CDA Cytidine deaminase, Homo sapiens [P32320]

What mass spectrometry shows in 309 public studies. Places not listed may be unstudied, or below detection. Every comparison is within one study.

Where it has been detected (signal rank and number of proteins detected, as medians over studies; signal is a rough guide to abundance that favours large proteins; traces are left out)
• blood neutrophils | rank 190 of 3800 (9 studies, middle half 150 to 320)
• QH cells | rank 220 of 3500 (1 study)
• dental calculus | rank 25 of 40 (1 study)
• lens | rank 120 of 880 (2 studies, 100 to 140)
• dental calculus (microbial community with Homo sapiens) | rank 45 of 78 (3 studies, 23 to 45)
• skin organoid epidermis | rank 510 of 7100 (1 study)
• organotypic epidermis | rank 550 of 6700 (1 study)
• LM3 cells | rank 490 of 5300 (1 study)
• white blood cells | rank 320 of 2100 (2 studies, 99 to 540)
• gingival crevicular fluid | rank 220 of 880 (1 study)
• leukocytes | rank 240 of 880 (1 study)
• uterine fluid | rank 420 of 2400 (1 study)
• H441 cells | rank 800 of 7700 (2 studies, 600 to 1000)
• sputum | rank 370 of 1400 (4 studies, 260 to 950)
• monocyte-derived mature dendritic cells (Homo sapiens with Human alphaherpesvirus 2) | rank 640 of 3900 (1 study)
• monocyte-derived mature dendritic cells | rank 650 of 3900 (1 study)
• saliva (microbial community with Homo sapiens) | rank 370 of 1200 (2 studies, 310 to 430)
• AsPC-1 cells | rank 670 of 4000 (3 studies, 580 to 810)
• intestinal organoid monolayers (Homo sapiens with microbial community) | rank 850 of 6300 (1 study)
• dental plaque (microbial community with Homo sapiens) | rank 540 of 2500 (1 study)
• monocytes | rank 660 of 3400 (2 studies, 250 to 1100)
• monocyte-derived mature dendritic cells (Homo sapiens with Human alphaherpesvirus 1) | rank 700 of 3900 (1 study)
• saliva | rank 330 of 860 (6 studies, 220 to 620)
• OVCAR-8 cells | rank 900 of 6000 (3 studies, 340 to 2700)
• cervix | rank 250 of 460 (1 study)
• mature monocyte-derived dendritic cells | rank 740 of 3800 (1 study)
• articular chondrocytes | rank 1100 of 7200 (1 study)
• epidermis | rank 410 of 1000 (3 studies, 350 to 630)
• mature monocyte-derived dendritic cells (Homo sapiens with human herpesvirus 2) | rank 800 of 3800 (1 study)
• epidermal keratinocytes | rank 460 of 1300 (1 study)
• bronchial epithelial cells (Homo sapiens with Severe acute respiratory syndrome-related coronavirus) | rank 990 of 5400 (1 study)
• SK-OV-3 cells | rank 790 of 3400 (6 studies, 340 to 2100)
• wound fluid | rank 370 of 750 (1 study)
• mature monocyte-derived dendritic cells (Homo sapiens with human herpesvirus 1) | rank 860 of 3800 (1 study)
• bronchial epithelial cells (Homo sapiens with Severe acute respiratory syndrome coronavirus 2) | rank 1000 of 5400 (1 study)
• bronchoalveolar lavage fluid | rank 820 of 3300 (2 studies, 290 to 1300)
• bronchial epithelial cells | rank 1100 of 5500 (1 study)
• monocyte-derived macrophages | rank 1100 of 5700 (5 studies, 350 to 3700)
• EGI-1 cells | rank 1100 of 5800 (1 study)
• neutrophils | rank 810 of 2900 (5 studies, 270 to 1000)
• pancreatic cancer cell lines | rank 930 of 3500 (1 study)
• low-density neutrophils | rank 900 of 3200 (1 study)
• SiHa cells | rank 610 of 1400 (1 study)
• cartilage chondrocytes | rank 910 of 3100 (1 study)
• luminal progenitor cells | rank 1300 of 5800 (1 study)
• drain fluid | rank 640 of 1500 (1 study)
• intervertebral disc (Homo sapiens with Mycobacterium tuberculosis) | rank 630 of 1400 (1 study)
• esophagus | rank 1400 of 5800 (3 studies, 400 to 2600)
• surgical drain fluid | rank 750 of 1700 (1 study)
• OECM-1 cells | rank 1600 of 6700 (1 study)
• H1975 cells | rank 1100 of 3000 (1 study)
• N/TERT keratinocytes | rank 1500 of 4700 (1 study)
• HPAF-II cells | rank 1100 of 2700 (3 studies, 490 to 1700)
• HPNE cells | rank 1600 of 4900 (1 study)
• tear fluid and conjunctival cells | rank 740 of 1100 (1 study)
• skin | rank 1300 of 3400 (3 studies, 580 to 2100)
• SKOV3-IP1 cells | rank 1800 of 6300 (1 study)
• liver metastasis | rank 1900 of 7000 (1 study)
• Capan-2 cells | rank 1100 of 2400 (3 studies, 580 to 1700)
• tumor interstitial fluid | rank 1100 of 2200 (1 study)
• pancreatic tumor | rank 1700 of 5100 (4 studies, 1600 to 4200)
• bone marrow plasma cells | rank 1300 of 2800 (1 study)
• monocyte-derived dendritic cells | rank 1100 of 2100 (1 study)
• pericytes (Homo sapiens with Severe acute respiratory syndrome coronavirus 2) | rank 2000 of 6500 (1 study)
• alveoli | rank 920 of 1400 (1 study)
• OKF6/TERT1 cells | rank 1600 of 4100 (1 study)
• Panc 10.05 cells | rank 1900 of 5500 (1 study)
• keratinocytes | rank 1600 of 4100 (4 studies, 1100 to 1900)
• macrophages | rank 1600 of 3900 (1 study)
• primary hepatocytes | rank 1500 of 3300 (2 studies, 830 to 2100)
• HaCaT cells | rank 1800 of 4900 (6 studies, 830 to 3300)
• PL45 cells | rank 1300 of 2500 (1 study)
• head and neck squamous cell carcinoma tumor | rank 2500 of 9200 (1 study)
• PC-3 cells | rank 2000 of 6000 (6 studies, 1500 to 2800)
• pericytes (Homo sapiens with Human immunodeficiency virus 1 with Severe acute respiratory syndrome coronavirus 2) | rank 2100 of 6500 (1 study)
• A1847 cells | rank 1700 of 4400 (1 study)
• intestine | rank 1200 of 2200 (1 study)
• H4 neuroglioma cells | rank 1600 of 3500 (1 study)
• HepaRG cells | rank 1300 of 2200 (2 studies, 1200 to 1300)
• small airway | rank 1400 of 2600 (1 study)
• lung | rank 2700 of 9800 (2 studies, 2100 to 3200)
• SQ20B cells | rank 1500 of 3200 (1 study)
• CFPAC-1 cells | rank 1300 of 2300 (1 study)
• intestinal epithelial cell monolayers | rank 2100 of 5500 (1 study)
• hepatocytes | rank 1700 of 3700 (4 studies, 990 to 2100)
• SW1990 cells | rank 2400 of 7000 (1 study)
• SCC61 cells | rank 1700 of 3300 (1 study)
• circulating osteoprogenitor cells | rank 1600 of 2900 (1 study)
• AML blasts | rank 2100 of 5000 (1 study)
• alveolar type 2 epithelial cells | rank 1500 of 2600 (1 study)
• pancreatic ductal adenocarcinoma xenograft (Homo sapiens with Mus musculus) | rank 1600 of 2800 (1 study)
• urine | rank 1400 of 2000 (3 studies, 220 to 1600)
• epithelium overlying fibroblastic foci | rank 1500 of 2500 (1 study)
• SCC-25 cells | rank 1700 of 3300 (1 study)
• HaCaT cells (Homo sapiens with Human alphaherpesvirus 1) | rank 2300 of 5800 (1 study)
• HPDE cells | rank 1600 of 2500 (1 study)
• motor cortex | rank 1700 of 3000 (1 study)
• hESC-derived organoids | rank 2700 of 7200 (1 study)
• OCI-AML2 cells | rank 2100 of 4400 (2 studies, 1000 to 3200)
• kidney | rank 1700 of 3000 (1 study)
• DU145 cells | rank 2500 of 6000 (1 study)
• BxPC-3 cells | rank 1900 of 3400 (2 studies)
• liver | rank 2300 of 5000 (12 studies, middle half 1800 to 2800)
• SCaBER cells | rank 2400 of 5400 (1 study)
• HCT116 cells | rank 2600 of 6300 (13 studies, middle half 2300 to 4500)
• MCF10A cells | rank 3000 of 8400 (2 studies, 2300 to 3700)
• MDA-MB-231 cells | rank 2100 of 4100 (19 studies, middle half 1400 to 2800)
• colon organoids | rank 2800 of 7500 (1 study)
• skeletal muscle myotubes | rank 2000 of 3600 (1 study)
• epidermis of skin equivalent | rank 2100 of 3700 (1 study)
• SNU-423 cells | rank 2800 of 6600 (1 study)
• colon mucosa | rank 2000 of 3300 (1 study)
• LP-1 cells | rank 3100 of 8100 (1 study)
• cervical squamous cell carcinoma cells | rank 2800 of 6300 (1 study)
• PC-3 and PC-3M cells | rank 1800 of 2600 (1 study)
• SK-HEP-1 cells | rank 2100 of 3600 (1 study)
• pelvis | rank 2600 of 5400 (1 study)
• U2OS cells | rank 2400 of 4700 (3 studies, 1900 to 4200)
• pericytes | rank 2900 of 6500 (1 study)
• U937 cells | rank 2700 of 5400 (6 studies, 400 to 4300)
• SiHa cells (Homo sapiens with Human papillomavirus type 16) | rank 2300 of 3900 (1 study)
• HMEC-1 cells | rank 2100 of 3300 (1 study)
• urothelial cells | rank 3200 of 7500 (1 study)
• vertebra | rank 2800 of 5700 (1 study)
• colon | rank 2800 of 5800 (2 studies, 1700 to 3900)
• urothelial cells (Homo sapiens with BK polyomavirus) | rank 3200 of 7500 (1 study)
• lung adenocarcinoma cells | rank 3200 of 7100 (2 studies, 2100 to 4200)
• C3A cells | rank 2200 of 3400 (1 study)
• A549-ACE2 cells (Homo sapiens with Severe acute respiratory syndrome coronavirus 2) | rank 2900 of 5700 (1 study)
• lung tumor | rank 2900 of 5700 (2 studies, 2200 to 3700)
• A431/CCKBR cells | rank 2300 of 3500 (1 study)
• SUM159PT cells | rank 3000 of 6000 (2 studies, 2800 to 3300)
• low-grade serous ovarian carcinoma cell lines | rank 2900 of 5500 (1 study)
• CD34+ hematopoietic stem/progenitor cells | rank 3300 of 7000 (1 study)
• liver endothelial cells | rank 3700 of 8400 (1 study)
• OCI-AML3 cells | rank 2700 of 4500 (2 studies, 1700 to 3600)
• peripheral blood leukemia cells | rank 3000 of 5600 (2 studies, 2800 to 3100)
• trophectoderm-like cells | rank 3700 of 8600 (1 study)
• CaOV3 cells | rank 2900 of 5000 (1 study)
• coronary artery smooth muscle cells | rank 2600 of 4000 (1 study)
• A431 cells | rank 3300 of 6200 (2 studies, 1700 to 4800)
• Huh7 cells | rank 3400 of 6700 (2 studies, 2000 to 4800)
• A549-ACE2 cells (Homo sapiens with Severe acute respiratory syndrome-related coronavirus) | rank 3200 of 5700 (1 study)
• HBEC3-KT cells | rank 2900 of 4600 (1 study)
• U1 cells (Homo sapiens with Human immunodeficiency virus 1) | rank 3400 of 6400 (1 study)
• colorectal tumor | rank 2700 of 4000 (3 studies, 1800 to 3400)
• HepG2 cells | rank 3500 of 6500 (4 studies, 1600 to 6200)
• JJN-3 cells | rank 4100 of 8400 (1 study)
• skull | rank 3200 of 5100 (1 study)
• LS1034 cells | rank 4000 of 7900 (1 study)
• mobilized peripheral blood CD34+ cells | rank 4200 of 8300 (1 study)
• peripheral blood AML blasts | rank 3400 of 5500 (1 study)
• LS180 cells | rank 4800 of 11000 (1 study)
• NCI-H1975 cells | rank 4100 of 7900 (1 study)
• urinary bladder | rank 3100 of 4600 (1 study)
• jejunal enterocytes | rank 3700 of 6200 (1 study)
• SW480 cells | rank 4500 of 8800 (2 studies, 3700 to 5300)
• transplanted colon organoids | rank 3900 of 6700 (1 study)
• A549 cells (Homo sapiens with Severe acute respiratory syndrome coronavirus 2) | rank 3800 of 6000 (2 studies, 2800 to 4800)
• A549 cells | rank 4100 of 6800 (6 studies, 2300 to 4700)
• GAMG cells | rank 4100 of 7000 (2 studies, 3600 to 4700)
• jejunal enteroids | rank 4100 of 6700 (1 study)
• vertebra bone marrow | rank 3700 of 5400 (1 study)
• foreskin fibroblasts | rank 4800 of 9000 (1 study)
• placenta barrier model | rank 4300 of 7000 (1 study)
• skin fibroblasts | rank 3900 of 5700 (3 studies, 2800 to 4500)
• colon cancer cells | rank 4100 of 6100 (1 study)
• metastatic pancreatic ductal adenocarcinoma tumor | rank 4400 of 7000 (1 study)
• A-498 cells | rank 4500 of 7400 (1 study)
• SW1463 cells | rank 4900 of 8600 (1 study)
• SU.86.86 cells | rank 4800 of 7900 (1 study)
• Hep3B2.1-7 cells | rank 4300 of 6600 (1 study)
• kidney cortex | rank 4200 of 6200 (1 study)
• embryonic stem cells | rank 4900 of 8100 (2 studies, 3700 to 6000)
• iPSC-derived cardiomyocytes | rank 5100 of 8600 (2 studies, 3100 to 7100)
• HFFF2 cells | rank 4500 of 6700 (1 study)
• SNU-C5 cells | rank 4900 of 8000 (1 study)
• SNU-C5 cells (Homo sapiens with Escherichia coli) | rank 5400 of 9100 (1 study)
• gastric cancer cell lines | rank 5000 of 7500 (1 study)
• cholangiocytes | rank 5000 of 7500 (1 study)
• kidney tubular epithelial cells | rank 5600 of 9200 (1 study)

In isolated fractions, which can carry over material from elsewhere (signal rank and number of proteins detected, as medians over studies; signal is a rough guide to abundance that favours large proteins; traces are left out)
• neutrophils, neutrophil extracellular traps | rank 43 of 640 (1 study)
• neutrophils, cytosol | rank 45 of 450 (1 study)
• dental calculus, insoluble fraction (microbial community with Homo sapiens) | rank 45 of 290 (1 study)
• wound fluid, peptide fraction (<30 kDa filtrate) | rank 150 of 840 (1 study)
• MDA-MB-231 cells, membranes | rank 550 of 4300 (1 study)
• MDA-MB-231 cells, cytosol | rank 640 of 4200 (1 study)
• pancreatic ductal adenocarcinoma cells, secretome | rank 630 of 3100 (1 study)
• MDA-MB-231 cells, extracellular vesicles | rank 570 of 2100 (1 study)
• LS1034 cells, culture medium | rank 1000 of 5700 (1 study)
• 16HBE14o- cells, microvesicles | rank 1000 of 3800 (1 study)
• SW480 cells, culture medium | rank 1400 of 5100 (1 study)

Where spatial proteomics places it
• cytosol | NCI-H1975 cells, NCI-H2009 cells

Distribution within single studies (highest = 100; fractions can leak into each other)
• pleura cancer cell lines 100, pancreas cancer cell lines 83, upper aerodigestive tract cancer cell lines 39, large intestine cancer cell lines 33, down to central nervous system cancer cell lines 8
• HCC1937 cells 100, HCC70 cells 72, HCC1954 cells 26, HCC1569 cells 21, down to SK-BR-3 cells 16
• SUM149PT cells 100, HCC1143 cells 24, BT-20 cells 17, HCC1419 cells 13, down to MCF7 cells 11
• HCC1937 cells 100, MDA-MB-231 cells 89, SUM185PE cells 17, HCC1599 cells 13, down to MDA-MB-453 cells 11
• Kupffer cells 100
• foreskin fibroblasts 100, embryonic stem cells 24, embryoid bodies 23
• foreskin fibroblasts 100, embryonic stem cells 46, embryoid bodies 38
• U-937 cells 100, OCI-AML2 cells 69, OCI-AML3 cells 53, SKM-1 cells 33, down to PL-21 cells 18
• PLC/PRF/5 cells 100, SNU-182 cells 91, HuH-1 cells 26, SNU-387 cells 23, down to PH5CH hepatocytes 8
• AsPC-1 cells 100, Panc 10.05 cells 28, SW1990 cells 17, HPAC cells 1, down to PANC-1 cells 1
• PLC/PRF/5 cells 100, SNU-182 cells 91, PH5CH-LTm cells 37, HuH-1 cells 26, down to PH5CH cells 8

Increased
• gefitinib (48 h) vs untreated, both with control siRNA [human A431 epidermoid carcinoma cells]: 1.4-fold (n=3)
• dexamethasone (1 µM, 48 h) vs untreated [human A549 lung adenocarcinoma cells]: 4.7-fold (n=4)
• cisplatin vs dimethylformamide vehicle [human A549 lung carcinoma cells]: 2.4-fold (n=5)
• term vs second trimester gestation [extracellular vesicles isolated from human amniotic fluid]: 2.5-fold (n=6)
• embryoid bodies vs iPSCs [embryoid bodies differentiated from human hi12 iPSCs vs human hi12 induced pluripotent stem cells]: 1.9-fold (n=3)
• hydrocortisone (2.75 µM, 48 h) vs vehicle [human H1944 lung adenocarcinoma cells grown after hormone deprivation]: 1.7-fold (n=3)
• chloroquine vs untreated [human Hap1 cells]: 4.1-fold (n=2)
• TGFB1 (10 ng/mL, 48 h) vs untreated [human HCCLM3 hepatocellular carcinoma cells]: 2.7-fold (n=3)
• BRG1 knockout after 8 months vs early time point [human HCT116 colorectal cancer cells]: 2-fold (n=2)
• CSC-enriched spheroids in serum-free 3D culture vs adherent parental cells in serum-containing medium [human HCT116 colorectal cancer cells]: 2.4-fold (n=3)
• high-dose deoxynivalenol vs DMSO vehicle [differentiated human HepaRG hepatocyte-like cells]: 1.9-fold (n=4)
• day 17 of differentiation vs day 0 [human induced pluripotent stem cells differentiated into keratinocytes in culture]: 2-fold (n=5)
• day 4 of differentiation vs day 0 iPSCs [human Ff-I01 iPSCs differentiated into hepatocyte-like cells in 2D culture]: 6.7-fold (n=2)
• day 7 of differentiation vs day 0 iPSCs [human Ff-I01 iPSCs differentiated into hepatocyte-like cells in 2D culture]: 2.5-fold (n=3)
• erdafitinib-resistant vs parental [human JMSU1 bladder cancer cells]: 1.9-fold (n=3)
• palbociclib (7 days) vs DMSO, in serum-containing medium [human MDA-MB-231 breast cancer cells]: 3.1-fold (n=2)
• palbociclib (7 days) vs DMSO, serum-free medium for the last 24 h [human MDA-MB-231 breast cancer cells]: 2.9-fold (n=3)
• palbociclib (7 days) vs DMSO [serum-free culture medium of human MDA-MB-231 breast cancer cells]: 2-fold (n=3)
• MDA-MB-231 triple-negative breast cancer cells vs non-tumorigenic MCF-10A cells [human MDA-MB-231 breast cancer cells vs human MCF-10A breast epithelial cells]: 9.3-fold (n=9)
• LPS (1 h) vs untreated [human monocyte-derived dendritic cells differentiated in culture from blood monocytes]: 2-fold (n=5)
• M1 polarization (LPS + IFN-gamma) vs M2 polarization (IL-4 + IL-13) [in vitro polarized macrophages derived from blood monocytes of healthy donors]: 2.3-fold (n=3)
• HPV8 E7 expression vs empty vector [human N/TERT keratinocytes grown on fibronectin-coated dishes for 96 h]: 1.6-fold (n=6)
• sotorasib (3 days) vs DMSO [human pancreatic ductal adenocarcinoma cells]: 2.3-fold (n=3)
• sotorasib plus JWJ-01-306 vs sotorasib alone (3 days) [human pancreatic ductal adenocarcinoma cells]: 2.5-fold (n=3)
• sotorasib (5 days) vs DMSO [human pancreatic ductal adenocarcinoma cells]: 1.9-fold (n=3)
• JWJ-01-306 (5 days) vs DMSO [human pancreatic ductal adenocarcinoma cells]: 4-fold (n=3)
• sotorasib plus JWJ-01-306 vs sotorasib alone (5 days) [human pancreatic ductal adenocarcinoma cells]: 5.6-fold (n=3)
• 5 uM brequinar (7 days) vs DMSO [human PaTu-8902 pancreatic cancer cells]: 1.3-fold (n=3)
• PC3 prostate cancer cells vs benign RWPE-1 cells, both in MEM [human PC3 prostate cancer cells vs human RWPE-1 benign prostate epithelial cells]: 2.7-fold (n=3)
• 3D culture vs 2D culture [human SK-HEP-1 hepatocellular carcinoma cells]: 1.7-fold (n=4)
• skin incision vs contralateral non-incised skin [skin biopsies of human volunteers]: 3.4-fold (n=21)
• 2 days after wounding vs 1 day after wounding [full-thickness skin biopsies from leg wounds of healthy older adults]: 2.6-fold (n=14)
• 7 days after wounding vs 1 day after wounding [full-thickness skin biopsies from leg wounds of healthy older adults]: 2.7-fold (n=14)
• periprosthetic joint infection vs non-infectious arthroplasty failure [sonicate fluid from arthroplasty components removed at revision surgery from people]: 14-fold (n=24)
• hypoxia vs normoxia, both at pH 6.4 [human SW1222 colorectal cancer cells]: 1.9-fold (n=3)
• etoposide-resistant WERI-ETOR vs parental WERI-RB1 [human WERI-RB1 retinoblastoma cells]: quantified only in WERI-ETOR (n=5)

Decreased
• thalidomide-degrader-resistant vs parental [human A1847 ovarian cancer cells]: 1.7-fold (n=4)
• DZNep vs vehicle, mock-infected [human A549-ACE2 cells]: 1.8-fold (n=4)
• TGS1 knockdown vs control shRNA [human acute myeloid leukaemia cells]: 4.7-fold (n=3)
• 3D culture vs 2D culture [human C3A hepatocellular carcinoma cells]: 2.7-fold (n=3)
• PIM3 overexpression vs empty vector control [stably transduced human cultured cells]: 2.4-fold (n=3)
• active eosinophilic esophagitis vs controls without active disease [esophageal biopsies from people]: 7.6-fold (n=15)
• gefitinib-resistant HCC827/GR vs parental HCC827 [human HCC827 lung adenocarcinoma cells]: 9.3-fold (n=3)
• day 60 vs day 5 of maturation, wild type [human iPSC-derived cardiomyocytes]: quantified only in WT day 5 (n=3)
• passage 0 vs day 17 of differentiation [human induced pluripotent stem cells differentiated into keratinocytes in culture]: 2.1-fold (n=5)
• day 13 of differentiation vs day 0 iPSCs [human Ff-I01 iPSCs differentiated into hepatocyte-like cells in 2D culture]: 3-fold (n=3)
• hepatocellular carcinoma tumor vs adjacent non-tumor tissue [liver tissue from patients with hepatocellular carcinoma]: 3.4-fold (n=124)
• alcohol-related cirrhosis vs healthy liver [RIPA-soluble protein fraction of human liver tissue]: 1.8-fold (n=11)
• MALAT1 knockdown vs negative control [human LM3 hepatocellular carcinoma cells]: 1.7-fold (n=3)
• TGF-β1 vs untreated [human LX-2 hepatic stellate cell line lysates]: 2-fold (n=6)
• primary ciliary dyskinesia vs cystic fibrosis before therapy [sputum of adults and adolescents]: 2.8-fold (n=29)
• postoperative leakage vs no leakage, day 1 after surgery [postoperative abdominal drain fluid from patients after pancreatic surgery]: 1.8-fold (n=14)
• 2% DMSO vs N2B27 medium without DMSO [human naive pluripotent stem cells differentiated in 2D culture toward trophectoderm]: 1.7-fold

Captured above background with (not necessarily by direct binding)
• Flag-Tet2CD pull-down vs empty vector pull-down [anti-FLAG pull-downs from human SW480 colon cancer cells]: quantified only in SW480 Tet2CD (n=3, technical repeats)

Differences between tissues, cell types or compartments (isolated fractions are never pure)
• foreskin fibroblasts vs H9 embryonic stem cells [Homo sapiens]: 4.1-fold higher (n=3)
• foreskin fibroblasts vs HS980 embryonic stem cells [Homo sapiens]: 2.1-fold higher (n=3)
• immortalized HCMEC/D3 cells vs primary HBMVEC [Homo sapiens]: 48-fold higher (n=3)
• KURAMOCHI vs CAOV3 cells [Homo sapiens]: quantified only in CAOV3 (n=6)
• low-density vs normal-density neutrophils, both from G-CSF-treated donors [Homo sapiens]: 2.8-fold lower (n=6)
• SCC-25 cells vs HSC-6 cells [Homo sapiens]: 3.5-fold higher (n=3)
• skull vs pelvis [Homo sapiens]: 1.9-fold lower (n=15)